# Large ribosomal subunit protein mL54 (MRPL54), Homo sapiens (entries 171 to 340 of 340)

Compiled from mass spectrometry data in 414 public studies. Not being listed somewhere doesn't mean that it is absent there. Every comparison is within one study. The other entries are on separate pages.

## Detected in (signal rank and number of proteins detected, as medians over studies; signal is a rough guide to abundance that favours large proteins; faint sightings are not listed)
* MDA-MB-231 cells | rank 3200 of 5400 (10 studies, middle half 2500 to 3300)
* jejunal enterocytes | rank 3400 of 6200 (1 study)
* tumor pericytes | rank 3300 of 5600 (1 study)
* heart left ventricle | rank 3400 of 5600 (2 studies, 2000 to 4700)
* LS180 cells | rank 4700 of 11000 (1 study)
* SD-1 cells | rank 3400 of 5700 (1 study)
* fibroblasts (Homo sapiens with human cytomegalovirus) | rank 3700 of 6600 (1 study)
* SaOS-2 cells | rank 3400 of 5400 (2 studies, 2300 to 4400)
* cerebral organoids | rank 3600 of 6100 (3 studies, 2900 to 4200)
* choroid plexus organoids | rank 3600 of 6300 (1 study)
* transplanted colon organoids | rank 3200 of 4700 (1 study)
* enteroids | rank 3700 of 6300 (1 study)
* stem cell-derived islets | rank 3200 of 4700 (1 study)
* EOL-1 cells | rank 3500 of 5900 (1 study)
* BT-549 cells | rank 3200 of 4800 (1 study)
* Huh7 cells (Homo sapiens with Severe acute respiratory syndrome coronavirus 2) | rank 4100 of 7600 (1 study)
* SK-N-BE(2) cells | rank 3600 of 6000 (1 study)
* THP-1 cells | rank 3700 of 6300 (4 studies, 1800 to 4700)
* KG-1a cells | rank 3600 of 6000 (1 study)
* cholangiocytes | rank 4100 of 7500 (1 study)
* dermal fibroblasts | rank 3700 of 6100 (4 studies, 1800 to 4500)
* CD4+ CAR-T cells | rank 3400 of 5100 (1 study)
* U-87 MG cells | rank 4100 of 7400 (1 study)
* NCI-H929 cells | rank 4400 of 8500 (1 study)
* foreskin fibroblasts | rank 3300 of 4800 (1 study)
* K029A cells | rank 3800 of 6300 (1 study)
* 293T cells (Homo sapiens with Severe acute respiratory syndrome coronavirus 2) | rank 4200 of 7600 (1 study)
* 293T cells | rank 4200 of 7600 (1 study)
* A549 cells (Homo sapiens with Simian adenovirus Y25 with Severe acute respiratory syndrome coronavirus 2) | rank 3900 of 6400 (1 study)
* RCC4 cells | rank 3900 of 6300 (1 study)
* Calu-3 cells (Homo sapiens with Severe acute respiratory syndrome coronavirus 2) | rank 4200 of 7400 (3 studies, 2500 to 4700)
* IMR-90 cells | rank 4200 of 7500 (1 study)
* glioblastoma | rank 3900 of 6400 (3 studies, 2200 to 5300)
* A549-ACE2 cells | rank 3600 of 5400 (2 studies, 3300 to 3900)
* embryonic stem cells | rank 4200 of 7200 (5 studies, 2600 to 4800)
* JJN-3 cells | rank 4500 of 8400 (1 study)
* SET-2 cells | rank 3800 of 5900 (1 study)
* jejunal enteroids | rank 4000 of 6700 (1 study)
* 1BR3-hTERT cells | rank 4200 of 7400 (1 study)
* HT-29 cells | rank 4300 of 7500 (5 studies, 1200 to 4600)
* MOLT-4 cells | rank 3900 of 6100 (1 study)
* PEO1 cells | rank 4000 of 6300 (1 study)
* A549 cells (Homo sapiens with Human adenovirus C serotype 5) | rank 3700 of 5600 (1 study)
* SIG-M5 cells | rank 3800 of 5800 (1 study)
* MOLM-13 cells | rank 4400 of 7600 (2 studies, 3600 to 5100)
* Mono-Mac-6 cells | rank 3900 of 6000 (1 study)
* Caco-2 cells | rank 3900 of 5900 (2 studies, 3100 to 4600)
* microglia | rank 4300 of 7200 (1 study)
* KG-1 cells | rank 3900 of 6000 (1 study)
* dermal microvascular endothelial cells | rank 4200 of 6700 (2 studies, 3900 to 4400)
* COR-L24 cells | rank 4700 of 8500 (1 study)
* RKO cells | rank 4400 of 7300 (2 studies, 4200 to 4500)
* SKM-1 cells | rank 4000 of 6000 (1 study)
* skin organoid epidermis | rank 4300 of 7100 (1 study)
* HUVEC-CS cells | rank 4000 of 5900 (1 study)
* PL-21 cells | rank 4000 of 5700 (1 study)
* RC-K8 cells | rank 4700 of 7800 (1 study)
* HT-1080 cells | rank 4900 of 8500 (2 studies, 4700 to 5100)
* NCI-H660 cells | rank 5200 of 9500 (1 study)
* SKOV3-IP1 cells | rank 4300 of 6300 (1 study)
* Caco-2 cells (Homo sapiens with Severe acute respiratory syndrome coronavirus 2) | rank 4600 of 7400 (1 study)
* HFFF2 cells | rank 4500 of 6700 (1 study)
* SEM cells | rank 5000 of 8100 (1 study)
* GP2d cells | rank 4600 of 6700 (1 study)
* GSC456 glioblastoma stem cells | rank 4700 of 7000 (1 study)
* A-498 cells | rank 4900 of 7400 (1 study)
* SNU-C5 cells (Homo sapiens with Escherichia coli) | rank 5400 of 9100 (1 study)
* GAMG cells | rank 4900 of 7400 (1 study)
* SNU-C5 cells | rank 5100 of 8000 (1 study)
* Ishikawa cells | rank 4800 of 6800 (1 study)
* iPSC-derived cardiac cells | rank 4800 of 6800 (1 study)
* THP-1 macrophages (Homo sapiens with Vaccinia virus) | rank 4900 of 7200 (1 study)
* HFFF-TERT fibroblasts (Homo sapiens with human cytomegalovirus) | rank 5000 of 7300 (1 study)
* LM2 cells | rank 5100 of 7400 (1 study)
* NALM-6 cells | rank 5400 of 8100 (1 study)
* lung | rank 5900 of 9800 (2 studies, 5000 to 6800)
* BT-20 cells | rank 5500 of 8100 (1 study)
* cultured cancer cells | rank 5700 of 8300 (1 study)
* iPSC-derived neural cells | rank 5800 of 8300 (1 study)
* MDA-MB-468 cells | rank 6600 of 11000 (1 study)
* embryoid bodies | rank 6300 of 9500 (1 study)
* 1321N1 cells | rank 7100 of 11000 (1 study)
* SK-MEL-28 cells | rank 7300 of 11000 (1 study)

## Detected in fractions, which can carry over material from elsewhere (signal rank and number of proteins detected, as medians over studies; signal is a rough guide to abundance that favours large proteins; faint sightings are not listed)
* HEK293 cells, mitochondria | rank 310 of 6900 (3 studies, 270 to 470)
* HEK293T cells, mitochondria | rank 230 of 2800 (3 studies, 130 to 550)
* HAP1 cells, mitochondria | rank 310 of 2700 (1 study)
* mammary epithelial cells, ribosomes | rank 200 of 880 (1 study)
* HCT116 cells, mitochondria | rank 610 of 2700 (1 study)
* umbilical vein endothelial cells, mitochondria | rank 700 of 2900 (1 study)
* K562 cells, mitochondria | rank 730 of 3100 (1 study)
* induced pluripotent stem cells, mitochondria-enriched membranes | rank 780 of 3300 (1 study)
* U2OS cells, mitochondria-enriched membranes | rank 940 of 3900 (1 study)
* SK-N-AS cells, plasma membrane | rank 1200 of 4400 (1 study)

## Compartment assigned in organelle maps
* mitochondrion | MRC-5 cells, liver, HEK293 cells, THP-1 cells, A549 cells

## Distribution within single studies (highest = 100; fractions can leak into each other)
* SK-BR-3 cells 100, LCC2 cells 88, HCC1954 cells 81, MCF7 cells 76, down to HCC70 cells 56
* TT cells 100, SU.86.86 cells 97, KYSE-270 cells 73, COR-L24 cells 45
* Hep3B cells 100, SNU-387 cells 97, Huh7 cells 77, HuH-1 cells 74, down to HuH-6 cells 38
* NCI-H1975 cells 100, SK-MEL-147 cells 44, K562 cells 43, A431 cells 41, down to SK-MEL-2 cells 31
* Hep3B cells 100, SNU-387 cells 96, Huh7 cells 78, HuH-1 cells 75, down to Huh-6 cells 38

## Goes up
* 22Rv1 prostate cancer cells vs benign RWPE-1 cells, both in MEM, in human 22Rv1 prostate cancer cells vs human RWPE-1 benign prostate epithelial cells: 1.6-fold (n=3)
* CR-1-31-B (10 nM, 36 h) vs DMSO, in human A375 melanoma cells: 1.5-fold (n=4)
* Toxoplasma gondii infection vs uninfected, in cultured human cells: 1.6-fold (n=6)
* CB039 (24 h) vs DMSO, in human HCT-116 colon cancer cells: 1.7-fold (n=4)
* CB093 (24 h) vs DMSO, in human HCT-116 colon cancer cells: 1.9-fold (n=4)
* chronic heat stress 39 °C for 4 days vs 37 °C, Hsp90β knockout, in human HEK293T cells: 11-fold (n=3)
* iPSC 201B7 vs parental dermal fibroblasts, in human induced pluripotent stem cells 201B7 vs human dermal fibroblasts HDF1388 in culture: 2.1-fold (n=3)
* day 13 of differentiation vs day 0 iPSCs, in human Ff-I01 iPSCs differentiated into hepatocyte-like cells in 2D culture: 1.5-fold (n=3)
* day 17 of differentiation vs day 0 iPSCs, in human Ff-I01 iPSCs differentiated into hepatocyte-like cells in 2D culture: 2.3-fold (n=2)
* day 21 of differentiation vs day 0 iPSCs, in human Ff-I01 iPSCs differentiated into hepatocyte-like cells in 2D culture: 1.6-fold (n=3)
* hydroxychloroquine vs water control, in human MIA PaCa-2 pancreatic cancer cells: quantified only in HCQ (n=3)
* E14 (1 µM, 18 h) vs DMSO, in human MM.1S multiple myeloma cells: 1.7-fold (n=4)
* day 59 duct-like organoids vs day 13 pancreatic progenitors, in pancreatic cells differentiated in vitro from human embryonic stem cell line HUES8: 1.5-fold (n=3)
* SW620 vs SW480 cells, in human SW620 colorectal adenocarcinoma cells vs human SW480 colorectal adenocarcinoma cells: 1.6-fold (n=3)

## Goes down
* PRDX6 knockdown vs control siRNA, in human A549 lung carcinoma cells: 2.5-fold (n=3)
* 4 Gy ionizing radiation vs unirradiated, both control siRNA, in human A549 lung carcinoma cells: 2.9-fold (n=3)
* LPS (24 h) vs untreated, in differentiated polarized monolayers of human ARPE-19 cells: 2.1-fold (n=3)
* IMT1 (24 h) vs untreated, in cultured human cancer cells: 2.7-fold (n=5)
* IMT1 (48 h) vs untreated, in cultured human cancer cells: 2.6-fold (n=5)
* IMT1 (96 h) vs untreated, in cultured human cancer cells: 3.5-fold (n=5)
* cortical organoids (IDMA medium) vs undifferentiated iPSCs, in 10-week cortical organoids differentiated from human induced pluripotent stem cells vs human induced pluripotent stem cells (UCLiOO017-A-1 line): quantified only in iPSC (n=3)
* 14 days of differentiation (PBS) vs undifferentiated, in human neural stem cells differentiated in culture for 14 days vs human neural stem cells in culture: 1.9-fold (n=3)
* 20 µM berberine vs DMSO control, in human DLD-1 colon cancer cells: 2.3-fold (n=3, technical repeats)
* embryoid body differentiation vs undifferentiated stem cells, in embryoid bodies differentiated from human HS980 embryonic stem cells vs human HS980 embryonic stem cells: 1.5-fold (n=3)
* ATP5MG-tFT expression vs no fusion protein, in human HEK293 Flp-In T-REx cells: 2.4-fold (n=4)
* COX6B1 knockout vs wild type, in human HEK293 cells: 2.1-fold (n=3)
* ATP5F1B knockout vs wild type, in human HEK293 cells: 2.3-fold (n=3)
* chronic heat stress 39 °C for 4 days vs 37 °C, Hsp90α knockout, in human HEK293T cells: 1.8-fold (n=3)
* MG132 vs DMSO in complete medium, in human HEK293T cells: 1.6-fold (n=4)
* MG132 vs DMSO in cysteine-free medium, in human HEK293T cells: 2.1-fold (n=4)
* MLN4924 vs DMSO in cysteine-free medium, in human HEK293T cells: 1.7-fold (n=4)
* elesclomol with CuCl2 vs vehicle (DMSO), in human HT-1080 fibrosarcoma cells: 1.5-fold (n=3)
* SARS-CoV infection (24 h) vs mock, in human Huh7 hepatoma cells: 1.5-fold (n=3)
* hydrogen peroxide (2 h, lysed 24 h later) vs untreated, in proliferative early-passage human IMR90 lung fibroblasts: 2.3-fold (n=3)
* day 6 vs day 0 of neuronal differentiation, in H9 human embryonic stem cells differentiating into induced neurons by NGN2 induction: 1.4-fold (n=2)
* day 8 vs day 0 of neuronal differentiation, in H9 human embryonic stem cells differentiating into induced neurons by NGN2 induction: 1.4-fold (n=2)
* day 10 vs day 0 of neuronal differentiation, in H9 human embryonic stem cells differentiating into induced neurons by NGN2 induction: 1.8-fold (n=2)
* day 12 vs day 0 of neuronal differentiation, in H9 human embryonic stem cells differentiating into induced neurons by NGN2 induction: 1.6-fold (n=2)
* day 10 of neuronal differentiation vs undifferentiated iPSCs, in human KOLF2.1J iPSCs differentiated into neurons in culture: 3-fold (n=5)
* day 14 of neuronal differentiation vs undifferentiated iPSCs, in human KOLF2.1J iPSCs differentiated into neurons in culture: 3.3-fold (n=5)
* day 3 vs day 0 of doxycycline-induced NGN3 differentiation, in human NGN3-inducible iPSC-derived neurons (NGN3m line) differentiated in culture: 1.8-fold (n=3)
* HSV-1 (MOI 0.1, 5 days) vs mock infection, in human iPSC-derived (KOLF2.1J) neurons differentiated for 21 days: 1.8-fold (n=3)
* HSV-1 (MOI 1, 5 days) vs mock infection, in human iPSC-derived (KOLF2.1J) neurons differentiated for 21 days: 2.1-fold (n=3)
* HSV-1 (MOI 5, 5 days) vs mock infection, in human iPSC-derived (KOLF2.1J) neurons differentiated for 21 days: 2.3-fold (n=3)
* FGF4 (24 h) vs control, in human MCF-7 breast cancer cells: 1.5-fold (n=3)
* long-term estrogen-deprived (LTED) vs parental, both serum-starved and unstimulated, in human MCF7 breast cancer cells: 1.5-fold (n=3)
* long-term estrogen deprivation vs parental regular medium, in human MCF7 breast cancer cells: 1.7-fold (n=3)
* TR-57 (150 nM, 48 h) vs DMSO vehicle, in human MDA-MB-231 triple-negative breast cancer cells: 2.5-fold (n=11)
* BCL2 inhibitor (72 h) vs DMSO, in human high-grade serous ovarian cancer cells: 1.9-fold (n=3)
* PC3 prostate cancer cells vs benign RWPE-1 cells, both in MEM, in human PC3 prostate cancer cells vs human RWPE-1 benign prostate epithelial cells: 1.6-fold (n=3)
* doxycycline-induced EWSR1-FLI1 knockdown vs untreated, in human RD-ES Ewing sarcoma cells with doxycycline-inducible EWSR1-FLI1 shRNA: 1.6-fold (n=3)
* 10 µM TBBPA vs DMSO (8 days), in in vitro differentiated human SGBS adipocytes: 2.3-fold (n=4)
* CDS2 knockout vs control sgRNA, in human SK-MEL-2 melanoma cells: 1.6-fold (n=4)
* 500 nM decitabine vs untreated, in human SKOV3-IP1 ovarian cancer cells: quantified only in control (n=3)
* DON vs untreated, in human U1 promonocytic cells latently infected with HIV-1: 1.4-fold (n=3)
* DON plus prostratin vs untreated, in human U1 promonocytic cells latently infected with HIV-1: 1.3-fold (n=3)
* DON vs untreated, in human U937 promonocytic cells: 1.4-fold (n=3)

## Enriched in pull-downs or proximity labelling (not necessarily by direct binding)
* Sid bait pull-down vs resin without bait, monensin-treated cells, in Sid-bait resin pull-downs from human cultured cells: quantified only in monensin, Sid (n=3)
* anti-SSBP1 antibody vs control IgG, in antibody-guided proximity-labeling pull-downs from human HEK293T cells: quantified only in SSBP1 antibody (n=3)
* anti-TOMM20 antibody vs control IgG, in antibody-guided proximity-labeling pull-downs from human HEK293T cells: 9-fold (n=3)
* H1.2 pull-down vs empty beads, in Strep-Tactin pull-downs from human HEK293T cell lysate: 95-fold (n=3)
* organic solvent extraction of cross-linked nucleic acid-protein complexes vs total cell lysate, in human 293T cells: 3.8-fold (n=3)
* HA-FBXO31(ΔF-box, D334N) pull-down vs no-bait control, untreated cells, in anti-HA pull-downs from FBXO31-knockout human HEK293T cells expressing HA-FBXO31(ΔF-box, D334N) vs FBXO31-knockout human HEK293T cells without HA-tagged bait, anti-HA pull-downs: 2.1-fold (n=3)
* probe BG137 pull-down vs control beads, in streptavidin bead pull-downs from lysate of human INA-6 myeloma cells: quantified only in probe BG137 (n=3)
* CXXC1 pull-down vs IgG control, in anti-IgG, anti-CXXC1 and anti-SETD1 immunoprecipitations from human multiple myeloma cells: quantified only in CXXC1 IP (n=4)

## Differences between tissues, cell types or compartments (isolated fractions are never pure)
* membrane/organelle fraction vs cytosol, resting cells, in Homo sapiens CD4+ T cells: 4.6-fold higher (n=3)
* foreskin fibroblasts vs H9 embryonic stem cells, in Homo sapiens: 1.4-fold lower (n=3)
* foreskin fibroblasts vs HS980 embryonic stem cells, in Homo sapiens: 1.5-fold lower (n=3)
* nucleus vs whole cell input, in human neural stem cells: 1.7-fold lower (n=4)
* islets vs exocrine tissue, non-pregnant, in Homo sapiens: 1.6-fold higher (n=6)
* SCC-25 cells vs HSC-6 cells, in Homo sapiens: 1.7-fold lower (n=3)